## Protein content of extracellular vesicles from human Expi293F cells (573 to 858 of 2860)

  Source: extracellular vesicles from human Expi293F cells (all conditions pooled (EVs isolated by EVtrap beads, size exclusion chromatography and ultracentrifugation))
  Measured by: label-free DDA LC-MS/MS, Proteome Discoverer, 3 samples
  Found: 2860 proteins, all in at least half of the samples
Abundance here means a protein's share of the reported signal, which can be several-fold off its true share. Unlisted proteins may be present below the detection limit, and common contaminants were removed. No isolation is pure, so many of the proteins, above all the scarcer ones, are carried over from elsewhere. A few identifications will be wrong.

  Eukaryotic translation initiation factor 2 subunit 1 (EIF2S1)	0.023%, annotated in: cytoplasm and stress granule
  C-Jun-amino-terminal kinase-interacting protein 4 (SPAG9)	0.023%
  Splicing factor 3B subunit 2 (SF3B2)	0.023%, annotated in: nucleus
  Annexin A5 (ANXA5)	0.023%
  Vesicle-associated membrane protein 8 (VAMP8)	0.023%, annotated in: lysosome and early endosome membrane
  Catenin beta-1 (CTNNB1)	0.023%
  Ras-related protein Rab-14 (RAB14)	0.023%
  Flotillin-2 (FLOT2)	0.023%, annotated in: cell membrane and membrane
  Heterogeneous nuclear ribonucleoprotein D-like (HNRNPDL)	0.023%, annotated in: nucleus and cytoplasm
  Calmodulin-3 (CALM3)	0.023%, annotated in: cytoplasm and cytoskeleton
  E3 ubiquitin-protein ligase HUWE1 (HUWE1)	0.023%, annotated in: cytoplasm and nucleus
  DEAD box protein 5 (DDX5)	0.023%
  Small ribosomal subunit protein eS6 (RPS6)	0.023%, annotated in: cytoplasm and nucleus
  Farnesyl pyrophosphate synthase (FDPS)	0.022%, annotated in: cytoplasm
  Phosphatidylinositol transfer protein beta isoform (PITPNB)	0.022%, annotated in: Golgi and endoplasmic reticulum
  Lipopolysaccharide-responsive and beige-like anchor protein (LRBA)	0.022%
  Nuclear migration protein nudC (NUDC)	0.022%, annotated in: cytoplasm and cytoskeleton
  Neuromodulin (GAP43)	0.022%, annotated in: cell membrane and cell projection
  Structural maintenance of chromosomes protein 4 (SMC4)	0.022%, annotated in: nucleus and cytoplasm
  Transportin-1 (TNPO1)	0.022%
  Cullin-4B (CUL4B)	0.022%
  Serine/threonine-protein kinase 26 (STK26)	0.022%
  Tumor susceptibility gene 101 protein (TSG101)	0.022%
  Alpha-soluble NSF attachment protein (NAPA)	0.022%, annotated in: cell membrane
  Cellular retinoic acid-binding protein 2 (CRABP2)	0.022%, annotated in: cytoplasm and endoplasmic reticulum
  Tubulin beta-6 chain (TUBB6)	0.022%, annotated in: cytoplasm and cytoskeleton
  DNA replication licensing factor MCM2 (MCM2)	0.022%, annotated in: nucleus and chromosome
  Small nuclear ribonucleoprotein Sm D2 (SNRPD2)	0.022%, annotated in: cytoplasm and cytosol
  Extracellular matrix organizing protein FRAS1 (FRAS1)	0.022%, annotated in: cell membrane
  Aldo-keto reductase family 1 member A1 (AKR1A1)	0.022%, annotated in: cytoplasm and cytosol
  Protein lin-7 homolog A (LIN7A)	0.022%, annotated in: cell membrane and basolateral cell membrane
  Eukaryotic translation initiation factor 5 (EIF5)	0.021%, annotated in: cytoplasm
  Exostosin-like 2 (EXTL2)	0.021%, annotated in: endoplasmic reticulum and secreted
  Regulator of nonsense transcripts 1 (UPF1)	0.021%, annotated in: cytoplasm and p-body
  Peroxiredoxin-6 (PRDX6)	0.021%, annotated in: cytoplasm and lysosome
  Stathmin (STMN1)	0.021%, annotated in: cytoplasm and cytoskeleton
  V-type proton ATPase subunit D (ATP6V1D)	0.021%
  Collagen alpha-1(XII) chain (COL12A1)	0.021%, annotated in: secreted and extracellular space
  small monomeric GTPase (HRAS)	0.021%
  DNA repair protein RAD50 (RAD50)	0.021%, annotated in: nucleus and chromosome
  Eukaryotic initiation factor 4A-II (EIF4A2)	0.021%
  Neutral alpha-glucosidase AB (GANAB)	0.021%, annotated in: endoplasmic reticulum and Golgi
  AP-2 complex subunit alpha-1 (AP2A1)	0.021%, annotated in: cell membrane and membrane
  Protein YIPF3 (YIPF3)	0.021%, annotated in: cell membrane and cytoplasm
  High density lipoprotein binding protein (Vigilin), isoform CRA_a (HDLBP)	0.021%
  Drebrin (DBN1)	0.021%, annotated in: cytoplasm and cell projection
  Solute carrier family 12 member 2 (SLC12A2)	0.021%, annotated in: basolateral cell membrane
  Transforming growth factor beta-1 proprotein (TGFB1)	0.021%, annotated in: secreted and extracellular space
  Rab GDP dissociation inhibitor alpha (GDI1)	0.021%, annotated in: cytoplasm and Golgi
  Thrombospondin-2 (THBS2)	0.021%
  Cleavage and polyadenylation specificity factor subunit 2 (CPSF2)	0.021%, annotated in: nucleus
  Mitotic checkpoint protein BUB3 (BUB3)	0.021%, annotated in: nucleus and chromosome
  Small ribosomal subunit protein uS4 (RPS9)	0.021%, annotated in: cytoplasm and nucleus
  Serine/threonine-protein kinase N2 (PKN2)	0.021%, annotated in: cytoplasm and nucleus
  Acyl-protein thioesterase 2 (LYPLA2)	0.021%, annotated in: cytoplasm
  Src substrate cortactin (CTTN)	0.021%, annotated in: cytoplasm and cytoskeleton
  Protein scribble homolog (SCRIB)	0.021%
  Aflatoxin B1 aldehyde reductase member 2 (AKR7A2)	0.021%, annotated in: mitochondrion and Golgi
  Small ribosomal subunit protein eS27 (RPS27)	0.021%, annotated in: cytoplasm and nucleus
  KH domain-containing, RNA-binding, signal transduction-associated protein 1 (KHDRBS1)	0.021%, annotated in: nucleus and cytoplasm
  60S ribosomal protein L18a (RPL18A)	0.021%
  Syntaxin-12 (STX12)	0.02%, annotated in: endosome membrane and Golgi
  Guanine nucleotide-binding protein subunit alpha-11 (GNA11)	0.02%, annotated in: cell membrane and cytoplasm
  Integrin alpha-5 (ITGA5)	0.02%, annotated in: cell membrane and cell junction
  Ribosome biogenesis protein WDR12 (WDR12)	0.02%, annotated in: nucleus and nucleolus
  Peripheral plasma membrane protein CASK (CASK)	0.02%, annotated in: nucleus and cytoplasm
  Rho-related GTP-binding protein RhoG (RHOG)	0.02%, annotated in: cell membrane
  COP9 signalosome complex subunit 5 (COPS5)	0.02%, annotated in: cytoplasm and cytosol
  Lethal(2) giant larvae protein homolog 1 (LLGL1)	0.02%, annotated in: early endosome membrane and Golgi
  Eukaryotic translation initiation factor 3 subunit M (EIF3M)	0.02%, annotated in: cytoplasm
  Poly(rC)-binding protein 1 (PCBP1)	0.02%, annotated in: nucleus and cytoplasm
  5'-3' exonuclease PLD3 (PLD3)	0.02%, annotated in: endoplasmic reticulum and lysosome
  Microtubule-associated protein 4 (MAP4)	0.02%, annotated in: cytoplasm and cytoskeleton
  Peroxidasin homolog (PXDN)	0.02%, annotated in: secreted and extracellular space
  Replication protein A 14 kDa subunit (RPA3)	0.02%, annotated in: nucleus
  Beta-2-microglobulin (B2M)	0.02%
  Rab3 GTPase-activating protein non-catalytic subunit (RAB3GAP2)	0.02%, annotated in: cytoplasm and endoplasmic reticulum
  Far upstream element-binding protein 2 (KHSRP)	0.02%, annotated in: nucleus and cytoplasm
  Host cell factor 1 (HCFC1)	0.02%, annotated in: cytoplasm and nucleus
  Large ribosomal subunit protein eL14 (RPL14)	0.02%, annotated in: cytoplasm
  Exocyst complex component 7 (EXOC7)	0.02%
  Filamin-C (FLNC)	0.02%, annotated in: cytoplasm and membrane
  Serrate RNA effector molecule homolog (SRRT)	0.02%, annotated in: nucleus and nucleoplasm
  ADP-ribosylation factor 6 (ARF6)	0.02%, annotated in: cytoplasm and cytosol
  FRAS1-related extracellular matrix protein 2 (FREM2)	0.02%, annotated in: cell membrane
  Disco-interacting protein 2 homolog B (DIP2B)	0.02%, annotated in: cell projection and dendrite
  Complement subcomponent C1r (C1R)	0.02%
  Charged multivesicular body protein 4b (CHMP4B)	0.02%, annotated in: cytoplasm and cytosol
  Endoplasmic reticulum chaperone BiP (HSPA5)	0.019%, annotated in: endoplasmic reticulum and melanosome
  Unconventional myosin-6 (MYO6)	0.019%
  DnaJ homolog subfamily B member 1 (DNAJB1)	0.019%, annotated in: cytoplasm and nucleus
  Phosphoglucomutase-1 (PGM1)	0.019%, annotated in: cytoplasm
  60S ribosomal protein L31 (RPL31)	0.019%
  Cullin-1 (CUL1)	0.019%
  Glutamine--fructose-6-phosphate aminotransferase [isomerizing] 1 (GFPT1)	0.019%
  Mitogen-activated protein kinase kinase kinase kinase 4 (MAP4K4)	0.019%
  Serine/arginine-rich splicing factor 1 (SRSF1)	0.019%
  COP9 signalosome complex subunit 6 (COPS6)	0.019%
  Vacuolar protein sorting-associated protein 29 (VPS29)	0.019%
  Integrin alpha-2 (ITGA2)	0.019%, annotated in: membrane
  Malignant T-cell-amplified sequence 1 (MCTS1)	0.019%, annotated in: cytoplasm
  AP-2 complex subunit beta (AP2B1)	0.019%, annotated in: cell membrane and membrane
  Cullin-2 (CUL2)	0.019%, annotated in: nucleus
  Protein enabled homolog (ENAH)	0.019%
  Actin-like protein 6A (ACTL6A)	0.019%, annotated in: nucleus
  Aminopeptidase B (RNPEP)	0.019%, annotated in: secreted
  Dihydropyrimidinase-related protein 2 (DPYSL2)	0.019%
  Fatty acid-binding protein 5 (FABP5)	0.019%, annotated in: cytoplasm and nucleus
  Plexin-A1 (PLXNA1)	0.018%, annotated in: cell membrane
  ELAV-like protein 1 (ELAVL1)	0.018%, annotated in: cytoplasm and nucleus
  Bleomycin hydrolase (BLMH)	0.018%, annotated in: cytoplasm and cytoplasmic granule
  Omega-amidase NIT2 (NIT2)	0.018%, annotated in: cytoplasm
  Large ribosomal subunit protein uL30 (RPL7)	0.018%, annotated in: cytoplasm
  Glutathione S-transferase Mu 2 (GSTM2)	0.018%
  Ras-related protein R-Ras2 (RRAS2)	0.018%, annotated in: cell membrane and Golgi
  Sorting nexin-2 (SNX2)	0.018%, annotated in: early endosome membrane and cell projection
  Serine/threonine-protein phosphatase PP1-gamma catalytic subunit (PPP1CC)	0.018%, annotated in: cytoplasm and nucleus
  Regulator of chromosome condensation (RCC1)	0.018%, annotated in: nucleus and chromosome
  Vacuolar protein sorting-associated protein 28 homolog (VPS28)	0.018%
  Activated RNA polymerase II transcriptional coactivator p15 (SUB1)	0.018%, annotated in: nucleus
  Y-box-binding protein 1 (YBX1)	0.018%
  ATP-dependent 6-phosphofructokinase, muscle type (PFKM)	0.018%, annotated in: cytoplasm
  Ribosome maturation protein SBDS (SBDS)	0.018%, annotated in: cytoplasm and nucleus
  Cell surface glycoprotein MUC18 (MCAM)	0.018%, annotated in: membrane
  Actin-related protein 3 (ACTR3)	0.018%, annotated in: cytoplasm and cytoskeleton
  Developmentally-regulated GTP-binding protein 1 (DRG1)	0.018%, annotated in: nucleus and cytoplasm
  Ubiquitin carboxyl-terminal hydrolase 5 (USP5)	0.018%, annotated in: cytoplasm and stress granule
  Tubulin--tyrosine ligase-like protein 12 (TTLL12)	0.018%, annotated in: cytoplasm and midbody
  DNA polymerase (POLD1)	0.018%
  Guanine nucleotide-binding protein G(I)/G(S)/G(O) subunit gamma-5 (GNG5)	0.018%, annotated in: cell membrane
  A-kinase anchor protein 12 (AKAP12)	0.018%, annotated in: cytoplasm and cell cortex
  CTP synthase 2 (CTPS2)	0.018%
  Large neutral amino acids transporter small subunit 1 (SLC7A5)	0.018%, annotated in: apical cell membrane and cell membrane
  Barrier-to-autointegration factor (BANF1)	0.018%, annotated in: nucleus and chromosome
  Multifunctional methyltransferase subunit TRM112-like protein (TRMT112)	0.018%, annotated in: nucleus and nucleoplasm
  ATP-dependent DNA helicase Q1 (RECQL)	0.017%, annotated in: nucleus
  Signal recognition particle 54 kDa protein (SRP54)	0.017%
  Flap endonuclease 1 (FEN1)	0.017%, annotated in: nucleus and nucleolus
  Autophagy protein 5 (ATG5)	0.017%, annotated in: cytoplasm and preautophagosomal structure membrane
  Midkine (MDK)	0.017%, annotated in: secreted
  Neuronal membrane glycoprotein M6-a (GPM6A)	0.017%, annotated in: cell membrane and cell projection
  Laminin subunit beta-2 (LAMB2)	0.017%, annotated in: secreted and extracellular space
  Cytoplasmic FMR1-interacting protein 1 (CYFIP1)	0.017%, annotated in: cytoplasm and perinuclear region
  Coatomer subunit epsilon (COPE)	0.017%, annotated in: cytoplasm and Golgi
  Calsyntenin-3 (CLSTN3)	0.017%, annotated in: postsynaptic cell membrane and endoplasmic reticulum
  DNA replication licensing factor MCM7 (MCM7)	0.017%, annotated in: nucleus and chromosome
  Transcriptional activator protein Pur-alpha (PURA)	0.017%, annotated in: nucleus
  Protein mago nashi homolog (MAGOH)	0.017%, annotated in: nucleus and cytoplasm
  Calpain-2 catalytic subunit (CAPN2)	0.017%, annotated in: cytoplasm and cell membrane
  Adenylosuccinate lyase (ADSL)	0.017%
  BolA-like protein 2 (BOLA2)	0.017%, annotated in: cytoplasm and nucleus
  Angiomotin (AMOT)	0.017%, annotated in: cell junction and tight junction
  Protein MON2 homolog (MON2)	0.017%
  Epidermal growth factor receptor (EGFR)	0.017%, annotated in: cell membrane and endoplasmic reticulum
  Tyrosine-protein kinase receptor (IGF1R)	0.017%
  CD99 antigen (CD99)	0.017%
  Rho-associated protein kinase 2 (ROCK2)	0.017%, annotated in: cytoplasm and cell membrane
  High mobility group protein B1 (HMGB1)	0.017%
  Prostaglandin reductase 1 (PTGR1)	0.017%, annotated in: cytoplasm
  Zinc transporter ZIP10 (SLC39A10)	0.017%, annotated in: cell membrane and apical cell membrane
  Serine/threonine-protein kinase OSR1 (OXSR1)	0.017%, annotated in: cytoplasm
  Fibrillin-1 (FBN1)	0.017%, annotated in: secreted and extracellular space
  Kinesin-like protein KIF11 (KIF11)	0.017%, annotated in: cytoplasm and cytoskeleton
  Large ribosomal subunit protein eL27 (RPL27)	0.017%, annotated in: cytoplasm and cytosol
  Coatomer subunit gamma-1 (COPG1)	0.017%, annotated in: cytoplasm and Golgi
  Formin-like protein 2 (FMNL2)	0.017%, annotated in: cytoplasm
  Unconventional myosin-Ic (MYO1C)	0.017%, annotated in: cytoplasm and nucleus
  Ubiquitin carboxyl-terminal hydrolase 7 (USP7)	0.017%, annotated in: nucleus and cytoplasm
  Isopentenyl-diphosphate Delta-isomerase 1 (IDI1)	0.017%, annotated in: peroxisome
  Annexin A1 (ANXA1)	0.017%, annotated in: nucleus and cytoplasm
  Testin (TES)	0.017%, annotated in: cytoplasm and cell junction
  Phosphoacetylglucosamine mutase (PGM3)	0.017%
  Amidophosphoribosyltransferase (PPAT)	0.017%
  Large ribosomal subunit protein eL33 (RPL35A)	0.017%, annotated in: cytoplasm
  Microtubule-associated protein 1B (MAP1B)	0.016%, annotated in: cytoplasm and cytoskeleton
  Ribonuclease inhibitor (RNH1)	0.016%, annotated in: cytoplasm and nucleus
  Ras-related protein Rap-2c (RAP2C)	0.016%, annotated in: cytoplasm and recycling endosome membrane
  Small ribosomal subunit protein eS26 (RPS26)	0.016%, annotated in: cytoplasm and cytosol
  Serine hydroxymethyltransferase, cytosolic (SHMT1)	0.016%, annotated in: cytoplasm
  Tyrosine-protein kinase Lyn (LYN)	0.016%, annotated in: cell membrane and nucleus
  60S ribosomal protein L28 (RPL28)	0.016%
  Adhesion G protein-coupled receptor L2 (ADGRL2)	0.016%
  G2/mitotic-specific cyclin-B1 (CCNB1)	0.016%, annotated in: cytoplasm and nucleus
  Clustered mitochondria protein homolog (CLUH)	0.016%
  60 kDa poly(U)-binding-splicing factor (PUF60)	0.016%
  Charged multivesicular body protein 2a (CHMP2A)	0.016%, annotated in: late endosome membrane and nucleus
  Pachytene checkpoint protein 2 homolog (TRIP13)	0.016%
  Fermitin family homolog 2 (FERMT2)	0.016%, annotated in: cytoplasm and cell cortex
  Clathrin interactor 1 (CLINT1)	0.016%, annotated in: cytoplasm and perinuclear region
  Protein-tyrosine-phosphatase (PTPRJ)	0.016%
  V-type proton ATPase catalytic subunit A (ATP6V1A)	0.016%, annotated in: cytoplasm and cytosol
  Exportin-7 (XPO7)	0.016%
  Discs, large homolog 3 (Neuroendocrine-dlg, Drosophila), isoform CRA_b (DLG3)	0.016%
  Malate dehydrogenase, mitochondrial (MDH2)	0.016%, annotated in: mitochondrion
  Soluble calcium-activated nucleotidase 1 (CANT1)	0.016%, annotated in: endoplasmic reticulum and Golgi
  Destrin (DSTN)	0.016%
  Procollagen-lysine,2-oxoglutarate 5-dioxygenase 1 (PLOD1)	0.016%, annotated in: rough endoplasmic reticulum membrane
  Cyclin-dependent kinase 2 (CDK2)	0.016%, annotated in: cytoplasm and cytoskeleton
  ADP-ribosylation factor 5 (ARF5)	0.015%
  Zinc transporter ZIP6 (SLC39A6)	0.015%, annotated in: cell membrane and cell projection
  Exportin-5 (XPO5)	0.015%, annotated in: nucleus and cytoplasm
  Exocyst complex component 4 (EXOC4)	0.015%, annotated in: midbody and midbody ring
  Neural cell adhesion molecule 1 (NCAM1)	0.015%
  Translation initiation factor eIF2B subunit alpha (EIF2B1)	0.015%, annotated in: cytoplasm and cytosol
  Na(+)/H(+) exchange regulatory cofactor NHE-RF1 (NHERF1)	0.015%, annotated in: cytoplasm and apical cell membrane
  Exocyst complex component 1 (EXOC1)	0.015%, annotated in: midbody and midbody ring
  Proteasome subunit alpha type-2 (PSMA2)	0.015%, annotated in: cytoplasm and nucleus
  Protein kinase C and casein kinase substrate in neurons protein 3 (PACSIN3)	0.015%, annotated in: cytoplasm and cell membrane
  Galactosylgalactosylxylosylprotein 3-beta-glucuronosyltransferase 3 (B3GAT3)	0.015%, annotated in: Golgi
  Guanine nucleotide-binding protein G(I)/G(S)/G(T) subunit beta-2 (GNB2)	0.015%, annotated in: cytoplasm and perinuclear region
  Sorcin (SRI)	0.015%, annotated in: cytoplasm and sarcoplasmic reticulum membrane
  1-phosphatidylinositol 4,5-bisphosphate phosphodiesterase gamma-1 (PLCG1)	0.015%, annotated in: cell projection and lamellipodium
  Dihydropteridine reductase (QDPR)	0.015%
  ATP-dependent RNA helicase DHX15 (DHX15)	0.015%, annotated in: nucleus and nucleolus
  RNA cytosine C(5)-methyltransferase NSUN2 (NSUN2)	0.015%, annotated in: nucleus and nucleolus
  Elongin-C (ELOC)	0.015%, annotated in: nucleus
  N(G),N(G)-dimethylarginine dimethylaminohydrolase 1 (DDAH1)	0.015%
  Cell cycle and apoptosis regulator protein 2 (CCAR2)	0.015%, annotated in: nucleus and cytoplasm
  Protein sidekick-2 (SDK2)	0.015%, annotated in: cell membrane and synapse
  Zinc finger CCCH-type antiviral protein 1 (ZC3HAV1)	0.015%
  Exocyst complex component 8 (EXOC8)	0.015%, annotated in: cytoplasm and perinuclear region
  GDP-mannose 4,6 dehydratase (GMDS)	0.015%
  GTP-binding protein Rheb (RHEB)	0.015%, annotated in: endomembrane system and lysosome
  Ephrin type-A receptor 2 (EPHA2)	0.015%, annotated in: cell membrane and cell projection
  Serine/threonine-protein phosphatase 2A catalytic subunit beta isoform (PPP2CB)	0.015%, annotated in: cytoplasm and nucleus
  Glutamine synthetase (GLUL)	0.015%
  Syntaxin-binding protein 1 (STXBP1)	0.015%, annotated in: cytoplasm and cytosol
  Microtubule-actin cross-linking factor 1, isoforms 1/2/3/5 (MACF1)	0.015%
  BRO1 domain-containing protein BROX (BROX)	0.014%, annotated in: nucleus
  Neuronal membrane glycoprotein M6-b (GPM6B)	0.014%
  Activator of 90 kDa heat shock protein ATPase homolog 1 (AHSA1)	0.014%, annotated in: cytoplasm and cytosol
  Echinoderm microtubule-associated protein-like 4 (EML4)	0.014%, annotated in: cytoplasm and cytoskeleton
  Ras GTPase-activating protein-binding protein 1 (G3BP1)	0.014%, annotated in: cytoplasm and cytosol
  Acid sphingomyelinase-like phosphodiesterase 3b (SMPDL3B)	0.014%
  Vimentin (VIM)	0.014%, annotated in: cytoplasm and cytoskeleton
  Lipolysis-stimulated lipoprotein receptor (LSR)	0.014%, annotated in: cell membrane and cell junction
  Tubulin-specific chaperone A (TBCA)	0.014%, annotated in: cytoplasm and cytoskeleton
  Tetraspanin (CD151)	0.014%
  Aminoacyl tRNA synthase complex-interacting multifunctional protein 1 (AIMP1)	0.014%, annotated in: nucleus and cytoplasm
  Eukaryotic translation initiation factor 1A, X-chromosomal (EIF1AX)	0.014%, annotated in: cytoplasm
  Protein transport protein Sec24C (SEC24C)	0.014%
  Inosine triphosphate pyrophosphatase (ITPA)	0.014%, annotated in: cytoplasm
  Equilibrative nucleoside transporter 1 (SLC29A1)	0.014%, annotated in: basolateral cell membrane and apical cell membrane
  Tyrosine-protein kinase CSK (CSK)	0.014%, annotated in: cytoplasm and cell membrane
  UDP-glucuronic acid decarboxylase 1 (UXS1)	0.014%, annotated in: Golgi
  Peptidyl-prolyl cis-trans isomerase D (PPID)	0.014%, annotated in: cytoplasm and nucleus
  Ataxin-10 (ATXN10)	0.014%, annotated in: cytoplasm and perinuclear region
  Small nuclear ribonucleoprotein Sm D3 (SNRPD3)	0.014%, annotated in: cytoplasm and cytosol
  Superoxide dismutase [Mn], mitochondrial (SOD2)	0.014%, annotated in: mitochondrion
  Isocitrate dehydrogenase [NADP] cytoplasmic (IDH1)	0.014%, annotated in: cytoplasm and cytosol
  Protein O-GlcNAcase (OGA)	0.014%, annotated in: nucleus and cytoplasm
  SLIT-ROBO Rho GTPase-activating protein 2 (SRGAP2)	0.014%, annotated in: cell membrane and cell projection
  Exosome RNA helicase MTR4 (MTREX)	0.014%, annotated in: nucleus and nucleoplasm
  Protein lin-7 homolog C (LIN7C)	0.014%, annotated in: cell membrane and basolateral cell membrane
  Charged multivesicular body protein 5 (CHMP5)	0.014%, annotated in: cytoplasm and cytosol
  Proteasome activator complex subunit 3 (PSME3)	0.014%
  Secernin-1 (SCRN1)	0.014%, annotated in: cytoplasm
  ATPase H(+)-transporting lysosomal accessory protein 2 (ATP6AP2)	0.014%
  SERPINE1 mRNA-binding protein 1 (SERBP1)	0.013%, annotated in: cytoplasm and nucleus
  Peptidyl-prolyl cis-trans isomerase C (PPIC)	0.013%, annotated in: cytoplasm
  CD276 antigen (CD276)	0.013%, annotated in: membrane
  Myosin regulatory light chain 12B (MYL12B)	0.013%
  Ubiquitin carboxyl-terminal hydrolase isozyme L3 (UCHL3)	0.013%, annotated in: cytoplasm
  NEDD8-activating enzyme E1 regulatory subunit (NAE1)	0.013%, annotated in: cell membrane
  BTB/POZ domain-containing protein KCTD12 (KCTD12)	0.013%, annotated in: presynaptic cell membrane and postsynaptic cell membrane
  C-type natriuretic peptide (NPPC)	0.013%, annotated in: secreted
  Syntaxin-binding protein 2 (STXBP2)	0.013%
  Eukaryotic translation initiation factor 6 (EIF6)	0.013%, annotated in: cytoplasm and nucleus
  Proteasome subunit beta type-7 (PSMB7)	0.013%, annotated in: cytoplasm and nucleus
  Flotillin-1 (FLOT1)	0.013%, annotated in: cell membrane and endosome
  Dynactin subunit 2 (DCTN2)	0.013%
  Guanine nucleotide-binding protein subunit beta-4 (GNB4)	0.013%
  Large ribosomal subunit protein eL38 (RPL38)	0.013%, annotated in: cytoplasm
  Cytoplasmic aconitate hydratase (ACO1)	0.013%, annotated in: cytoplasm and cytosol
  Glutathione reductase, mitochondrial (GSR)	0.013%, annotated in: mitochondrion and cytoplasm
  Protein PBDC1 (PBDC1)	0.013%
  Eukaryotic translation initiation factor 4 gamma 2 (EIF4G2)	0.013%
  Killer cell lectin-like receptor subfamily G member 2 (KLRG2)	0.013%, annotated in: membrane
  S-adenosylhomocysteine hydrolase-like protein 1 (AHCYL1)	0.013%, annotated in: endoplasmic reticulum and cytoplasm
  Superkiller complex protein 3 (SKIC3)	0.013%, annotated in: cytoplasm and nucleus
  Plastin-1 (PLS1)	0.013%, annotated in: cytoplasm and cell projection
  Mitogen-activated protein kinase (MAPK3)	0.013%
  Adhesion G protein-coupled receptor L3 (ADGRL3)	0.013%
  Superkiller complex protein 8 (SKIC8)	0.013%, annotated in: nucleus and cytoplasm
  Cell adhesion molecule 1 (CADM1)	0.013%, annotated in: cell membrane and synapse
  Probable carboxypeptidase X1 (CPXM1)	0.013%, annotated in: secreted